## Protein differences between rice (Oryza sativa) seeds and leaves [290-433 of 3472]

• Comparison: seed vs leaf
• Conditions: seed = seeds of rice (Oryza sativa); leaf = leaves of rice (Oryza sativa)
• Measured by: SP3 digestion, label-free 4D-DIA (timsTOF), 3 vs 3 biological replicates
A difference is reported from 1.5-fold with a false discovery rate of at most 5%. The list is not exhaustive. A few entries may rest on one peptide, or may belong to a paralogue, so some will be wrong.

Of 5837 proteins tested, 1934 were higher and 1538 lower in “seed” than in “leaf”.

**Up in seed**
{"symbol": "OsJ_10086", "protein_name": "Translocase of chloroplast", "fold": "24x", "consistent_replicates": "3/3"}
{"symbol": "Os12g0151000", "protein_name": "Purple acid phosphatase", "fold": "24x", "consistent_replicates": "3/3"}
{"symbol": "Os05g0569500", "protein_name": "Os05g0569500 protein", "fold": "24x", "consistent_replicates": "3/3"}
{"symbol": "Os01g0723200", "protein_name": "40S ribosomal protein S24", "fold": "23x", "consistent_replicates": "3/3"}
{"symbol": "TOC75", "protein_name": "Protein TOC75, chloroplastic", "fold": "22x", "consistent_replicates": "3/3"}
{"symbol": "ILL8", "protein_name": "IAA-amino acid hydrolase ILR1-like 8", "fold": "22x", "consistent_replicates": "3/3"}
{"symbol": "OJ1112_E07.19", "protein_name": "ER lumen protein-retaining receptor-like", "fold": "21x", "consistent_replicates": "3/3"}
{"symbol": "Os07g0557100", "protein_name": "Equilibrative nucleoside transporter ENT8 splice variant", "fold": "20x", "consistent_replicates": "3/3"}
{"symbol": "LOC_Os11g26570", "protein_name": "Embryogenic-cell protein 40 (Ecp40)", "fold": "20x", "consistent_replicates": "3/3"}
{"symbol": "OsLKR/SDH", "protein_name": "Lysine ketoglutarate reductase/saccharopine dehydrogenase", "fold": "20x", "consistent_replicates": "3/3"}
{"symbol": "OSJNAa0034B05.11", "protein_name": "SKP1 component POZ domain-containing protein", "fold": "19x", "consistent_replicates": "3/3"}
{"symbol": "OsJ_34455", "protein_name": "Plant antimicrobial peptide domain-containing protein", "fold": "19x", "consistent_replicates": "3/3"}
{"symbol": "Os12g0244100", "protein_name": "Os12g0244100 protein", "fold": "19x", "consistent_replicates": "3/3"}
{"symbol": "HSP18.0", "protein_name": "18.0 kDa class II heat shock protein", "fold": "19x", "consistent_replicates": "3/3"}
{"symbol": "Os01g0511100", "protein_name": "ER6 protein", "fold": "19x", "consistent_replicates": "3/3"}
{"symbol": "Os03g0762400", "protein_name": "Peroxidase", "fold": "19x", "consistent_replicates": "3/3"}
{"symbol": "LOC_Os11g47840", "protein_name": "RHOMBOID-like protein", "fold": "18x", "consistent_replicates": "3/3"}
{"symbol": "OsJ_12757", "protein_name": "SANT domain-containing protein", "fold": "18x", "consistent_replicates": "3/3"}
{"symbol": "Os01g0962600", "protein_name": "40S ribosomal protein S10", "fold": "18x", "consistent_replicates": "3/3"}
{"symbol": "OsJ_03416", "protein_name": "Malic enzyme", "fold": "17x", "consistent_replicates": "3/3"}
{"symbol": "RPL39B/RPL39C/RPL39A", "protein_name": "Large ribosomal subunit protein eL39y", "fold": "17x", "consistent_replicates": "3/3"}
{"symbol": "Os08g0273300", "protein_name": "Os08g0273300 protein", "fold": "17x", "consistent_replicates": "3/3"}
{"symbol": "Os11g0499600", "protein_name": "Os11g0499600 protein", "fold": "17x", "consistent_replicates": "2/2"}
{"symbol": "Os02g0122300", "protein_name": "Eukaryotic translation initiation factor 3 subunit J", "fold": "17x", "consistent_replicates": "3/3"}
{"symbol": "Os12g0438900", "protein_name": "Signal peptidase complex subunit 1", "fold": "17x", "consistent_replicates": "3/3"}
{"symbol": "GLU1", "protein_name": "Endoglucanase 9", "fold": "16x", "consistent_replicates": "3/3"}
{"symbol": "Os03g0693600", "protein_name": "Glycosyltransferase", "fold": "16x", "consistent_replicates": "3/3"}
{"symbol": "PDIL1-4", "protein_name": "Protein disulfide isomerase-like 1-4", "fold": "16x", "consistent_replicates": "3/3"}
{"symbol": "Os09g0491740", "protein_name": "Os09g0491740 protein", "fold": "16x", "consistent_replicates": "3/3"}
{"symbol": "Os03g0218500", "protein_name": "Os03g0218500 protein", "fold": "16x", "consistent_replicates": "3/3"}
{"symbol": "Os09g0498500", "protein_name": "Os09g0498500 protein", "fold": "16x", "consistent_replicates": "3/3"}
{"symbol": "OJ1001_G09.33-1", "protein_name": "AKIN beta3", "fold": "15x", "consistent_replicates": "3/3"}
{"symbol": "UGE-1", "protein_name": "UDP-glucose 4-epimerase 1", "fold": "15x", "consistent_replicates": "3/3"}
{"symbol": "OsJ_10337", "protein_name": "Uncharacterized protein", "fold": "15x", "consistent_replicates": "3/3"}
{"symbol": "PARP3", "protein_name": "Protein ADP-ribosyltransferase PARP3", "fold": "15x", "consistent_replicates": "3/3"}
{"symbol": "Os04g0605900", "protein_name": "Os04g0605900 protein", "fold": "15x", "consistent_replicates": "3/3"}
{"symbol": "Os06g0472200", "protein_name": "Os06g0472200 protein", "fold": "14x", "consistent_replicates": "3/3"}
{"symbol": "Os08g0559200", "protein_name": "40S ribosomal protein S25", "fold": "14x", "consistent_replicates": "3/3"}
{"symbol": "Os08g0187800", "protein_name": "Glucose-6-phosphate/phosphate translocator", "fold": "14x", "consistent_replicates": "3/3"}
{"symbol": "Os07g0173700", "protein_name": "Os07g0173700 protein", "fold": "14x", "consistent_replicates": "3/3"}
{"symbol": "OsJ_26310", "protein_name": "Aconitate hydratase", "fold": "14x", "consistent_replicates": "3/3"}
{"symbol": "HSP17.4", "protein_name": "17.4 kDa class I heat shock protein", "fold": "14x", "consistent_replicates": "3/3"}
{"symbol": "Os01g0726100", "protein_name": "Os01g0726100 protein", "fold": "13x", "consistent_replicates": "3/3"}
{"symbol": "Os01g0226400", "protein_name": "Os01g0226400 protein", "fold": "13x", "consistent_replicates": "3/3"}
{"symbol": "OSJNBb0064P21.1", "protein_name": "Histone H4", "fold": "13x", "consistent_replicates": "3/3"}
{"symbol": "Os01g0210600", "protein_name": "Os01g0210600 protein", "fold": "13x", "consistent_replicates": "3/3"}
{"symbol": "Os10g0189100", "protein_name": "phosphoglucomutase (alpha-D-glucose-1,6-bisphosphate-dependent)", "fold": "13x", "consistent_replicates": "3/3"}
{"symbol": "LOC_Os11g05410", "protein_name": "Purple acid phosphatase", "fold": "13x", "consistent_replicates": "3/3"}

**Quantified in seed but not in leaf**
{"gene": "Os06g0139800", "description": "Acid phosphatase", "replicates_detected": "3/3"}
{"gene": "OSJNBb0089A17.11", "description": "Hexose carrier protein", "replicates_detected": "3/3"}
{"gene": "S1FA2", "description": "DNA-binding protein S1FA2", "replicates_detected": "3/3"}
{"gene": "OsJ_29767", "description": "Phosphofructokinase domain-containing protein", "replicates_detected": "3/3"}
{"gene": "OJ1725_H08.12-1", "description": "Mechanosensitive ion channel protein", "replicates_detected": "3/3"}
{"gene": "Os11g0512000", "description": "Os11g0512000 protein", "replicates_detected": "3/3"}
{"gene": "Os03g0854400", "description": "Os03g0854400 protein", "replicates_detected": "3/3"}
{"gene": "OJ1282_H11.31-1", "description": "Acyl-[acyl-carrier-protein] hydrolase", "replicates_detected": "3/3"}
{"gene": "OSJNBa0018M05.6", "description": "OSJNBa0018M05.6 protein", "replicates_detected": "3/3"}
{"gene": "BC1L6", "description": "COBRA-like protein 1", "replicates_detected": "3/3"}
{"gene": "Os02g0533800", "description": "Os02g0533800 protein", "replicates_detected": "3/3"}
{"gene": "Os09g0278000", "description": "Os09g0278000 protein", "replicates_detected": "3/3"}
{"gene": "OJ1008_E09.121", "description": "Uncharacterized protein", "replicates_detected": "3/3"}
{"gene": "P0582D05.140", "description": "Lipid transfer protein", "replicates_detected": "3/3"}
{"gene": "Os02g0575800", "description": "Aldose 1-epimerase", "replicates_detected": "3/3"}
{"gene": "Os01g0593700", "description": "Os01g0593700 protein", "replicates_detected": "3/3"}
{"gene": "Os05g0331800", "description": "Os05g0331800 protein", "replicates_detected": "3/3"}
{"gene": "OSJNBa0053B21.14", "description": "OSJNBa0053B21.14 protein", "replicates_detected": "3/3"}
{"gene": "Os12g0112250", "description": "Os12g0112250 protein", "replicates_detected": "3/3"}
{"gene": "OsJ_06651", "description": "carboxypeptidase D", "replicates_detected": "3/3"}
{"gene": "OsJ_05328", "description": "Uncharacterized protein", "replicates_detected": "3/3"}
{"gene": "OsJ_20804", "description": "Hexosyltransferase", "replicates_detected": "3/3"}
{"gene": "Os06g0528300", "description": "Bet v I allergen-like", "replicates_detected": "3/3"}
{"gene": "OsJ_31978", "description": "Late embryogenesis abundant protein LEA-2 subgroup domain-containing protein", "replicates_detected": "3/3"}
{"gene": "Os04g0624500", "description": "Os04g0624500 protein", "replicates_detected": "3/3"}
{"gene": "Os05g0415400", "description": "Os05g0415400 protein", "replicates_detected": "3/3"}
{"gene": "OsJ_05325", "description": "Terpene cyclase/mutase family member", "replicates_detected": "3/3"}
{"gene": "OSJNBa0060A14.19", "description": "Uncharacterized protein", "replicates_detected": "3/3"}
{"gene": "S1FA1", "description": "DNA-binding protein S1FA1", "replicates_detected": "3/3"}
{"gene": "Os06g0698300", "description": "Probable protein phosphatase 2C 59", "replicates_detected": "3/3"}
{"gene": "OsJ_05188", "description": "NADP-dependent oxidoreductase domain-containing protein", "replicates_detected": "3/3"}
{"gene": "Os01g0654400", "description": "Os01g0654400 protein", "replicates_detected": "3/3"}
{"gene": "Os01g0254200", "description": "Os01g0254200 protein", "replicates_detected": "3/3"}
{"gene": "Os06g0110200", "description": "Os06g0110200 protein", "replicates_detected": "3/3"}
{"gene": "OsJ_06391", "description": "Uncharacterized protein", "replicates_detected": "3/3"}
{"gene": "Os04g0587200", "description": "Os04g0587200 protein", "replicates_detected": "3/3"}
{"gene": "Os08g0272000", "description": "Os08g0272000 protein", "replicates_detected": "3/3"}
{"gene": "OsJ_35292", "description": "HVA22-like protein", "replicates_detected": "3/3"}
{"gene": "Os01g0725900", "description": "Os01g0725900 protein", "replicates_detected": "3/3"}
{"gene": "OsJ_01579", "description": "Uncharacterized protein", "replicates_detected": "3/3"}
{"gene": "Os03g0133100", "description": "Os03g0133100 protein", "replicates_detected": "3/3"}
{"gene": "OsJ_36912", "description": "Uncharacterized protein", "replicates_detected": "3/3"}
{"gene": "Os01g0878700", "description": "Amino acid carrier", "replicates_detected": "3/3"}
{"gene": "Os02g0670500", "description": "Os02g0670500 protein", "replicates_detected": "3/3"}
{"gene": "SCAMP1", "description": "Secretory carrier-associated membrane protein 1", "replicates_detected": "3/3"}
{"gene": "Os01g0962100", "description": "Os01g0962100 protein", "replicates_detected": "3/3"}
{"gene": "OsJ_09032", "description": "HMA domain-containing protein", "replicates_detected": "3/3"}
{"gene": "Os02g0186200", "description": "Os02g0186200 protein", "replicates_detected": "3/3"}

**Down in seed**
{"gene_name": "PIP1-3", "name": "Aquaporin PIP 1-3", "fold": "11x", "consistent_replicates": "3/3"}
{"gene_name": "Os06g0608700", "name": "Fructose-bisphosphate aldolase", "fold": "11x", "consistent_replicates": "3/3"}
{"gene_name": "OSJNBa0068L06.8", "name": "OSJNBa0068L06.8 protein", "fold": "11x", "consistent_replicates": "2/2"}
{"gene_name": "TUBB2", "name": "Tubulin beta-2 chain", "fold": "10x", "consistent_replicates": "3/3"}
{"gene_name": "APX2", "name": "L-ascorbate peroxidase 2, cytosolic", "fold": "10x", "consistent_replicates": "3/3"}
{"gene_name": "Os04g0227500", "name": "OSJNBb0015G09.12 protein", "fold": "10x", "consistent_replicates": "3/3"}
{"gene_name": "P0580A11.134", "name": "ATP synthase gamma chain 1, chloroplast (H(+)-transporting two-sector ATPase/F(1)-ATPase/ATPC1)", "fold": "9.9x", "consistent_replicates": "3/3"}
{"gene_name": "Os08g0502700", "name": "alanine--glyoxylate transaminase", "fold": "9.9x", "consistent_replicates": "3/3"}
{"gene_name": "Os04g0688100", "name": "Peroxidase", "fold": "9.9x", "consistent_replicates": "3/3"}
{"gene_name": "LFNR1", "name": "Ferredoxin--NADP reductase, leaf isozyme 1, chloroplastic", "fold": "9.6x", "consistent_replicates": "3/3"}
{"gene_name": "COMT", "name": "Flavone 3'-O-methyltransferase 1", "fold": "9.6x", "consistent_replicates": "3/3"}
{"gene_name": "LOC_Os11g07670", "name": "Dirigent protein", "fold": "9.5x", "consistent_replicates": "3/3"}
{"gene_name": "OSJNBa0076I16.25-1", "name": "DUF1618 domain-containing protein", "fold": "9.5x", "consistent_replicates": "3/3"}
{"gene_name": "Os04g0650000", "name": "Oryzain alpha chain", "fold": "9.5x", "consistent_replicates": "3/3"}
{"gene_name": "Os06g0722300", "name": "Os06g0722300 protein", "fold": "9.5x", "consistent_replicates": "2/2"}
{"gene_name": "OJ1015F07.17", "name": "Endosperm specific protein", "fold": "9.2x", "consistent_replicates": "2/2"}
{"gene_name": "Os01g0795000", "name": "Os01g0795000 protein", "fold": "9.1x", "consistent_replicates": "2/2"}
{"gene_name": "Os09g0481200", "name": "Photosystem I reaction center subunit V, chloroplastic", "fold": "9x", "consistent_replicates": "2/2"}
{"gene_name": "CEBIP", "name": "Chitin elicitor-binding protein", "fold": "9x", "consistent_replicates": "3/3"}
{"gene_name": "Os11g0131900", "name": "non-reducing end alpha-L-arabinofuranosidase", "fold": "8.9x", "consistent_replicates": "3/3"}
{"gene_name": "Os09g0482780", "name": "Os09g0482780 protein", "fold": "8.9x", "consistent_replicates": "3/3"}
{"gene_name": "Os05g0402300", "name": "Os05g0402300 protein", "fold": "8.9x", "consistent_replicates": "2/2"}
{"gene_name": "MST3", "name": "Sugar transport protein MST3", "fold": "8.8x", "consistent_replicates": "3/3"}
{"gene_name": "Os05g0486100", "name": "Os05g0486100 protein", "fold": "8.7x", "consistent_replicates": "2/2"}
{"gene_name": "Os07g0638400", "name": "1-Cys peroxiredoxin B", "fold": "8.7x", "consistent_replicates": "2/2"}
{"gene_name": "OSJNBa0028F23.22", "name": "Dirigent protein", "fold": "8.7x", "consistent_replicates": "2/2"}
{"gene_name": "OSJNBb0021K20.22", "name": "Expressed protein", "fold": "8.6x", "consistent_replicates": "2/2"}
{"gene_name": "Os06g0663800", "name": "peptidylprolyl isomerase", "fold": "8.6x", "consistent_replicates": "3/3"}
{"gene_name": "Os04g0533300", "name": "OSJNBb0039L24.13 protein", "fold": "8.6x", "consistent_replicates": "3/3"}
{"gene_name": "OJ1743A09.16", "name": "Leucine-rich repeat transmembrane protein kinase", "fold": "8.5x", "consistent_replicates": "3/3"}
{"gene_name": "P0026H03.3-1", "name": "Chlorophyll a-b binding protein, chloroplastic", "fold": "8.5x", "consistent_replicates": "3/3"}
{"gene_name": "Os05g0105000", "name": "methionine S-methyltransferase", "fold": "8.5x", "consistent_replicates": "3/3"}
{"gene_name": "Os08g0560900", "name": "Photosystem I reaction center subunit II, chloroplastic", "fold": "8.4x", "consistent_replicates": "2/2"}
{"gene_name": "OsJ_11804", "name": "RNA binding protein", "fold": "8.3x", "consistent_replicates": "3/3"}
{"gene_name": "Os03g0700400", "name": "Putative linoleate 9S-lipoxygenase 3", "fold": "8.3x", "consistent_replicates": "3/3"}
{"gene_name": "Os10g0416500", "name": "Os10g0416500 protein", "fold": "8.3x", "consistent_replicates": "2/2"}
{"gene_name": "Os03g0735900", "name": "Os03g0735900 protein", "fold": "8.2x", "consistent_replicates": "2/2"}
{"gene_name": "TROL", "name": "Protein THYLAKOID RHODANESE-LIKE, chloroplastic", "fold": "8.2x", "consistent_replicates": "3/3"}
{"gene_name": "Os06g0133800", "name": "transketolase", "fold": "8.1x", "consistent_replicates": "3/3"}
{"gene_name": "B1135C02.24-1", "name": "Peroxidase", "fold": "8.1x", "consistent_replicates": "3/3"}
{"gene_name": "Cht8", "name": "Chitinase 8", "fold": "8.1x", "consistent_replicates": "3/3"}
{"gene_name": "Os04g0532100", "name": "OSJNBa0081C01.23 protein", "fold": "8x", "consistent_replicates": "3/3"}
{"gene_name": "petB", "name": "Cytochrome b6", "fold": "8x", "consistent_replicates": "3/3"}
{"gene_name": "P0613B07.138", "name": "Glucose-6-phosphate 1-dehydrogenase", "fold": "8x", "consistent_replicates": "3/3"}
{"gene_name": "CATA", "name": "Catalase isozyme A", "fold": "8x", "consistent_replicates": "3/3"}
{"gene_name": "Os01g0752200", "name": "3-hydroxyisobutyryl-CoA hydrolase", "fold": "8x", "consistent_replicates": "3/3"}
{"gene_name": "OsJ_24910", "name": "C2 domain-containing protein", "fold": "7.9x", "consistent_replicates": "3/3"}
{"gene_name": "Os03g0284400", "name": "Os03g0284400 protein", "fold": "7.9x", "consistent_replicates": "2/2"}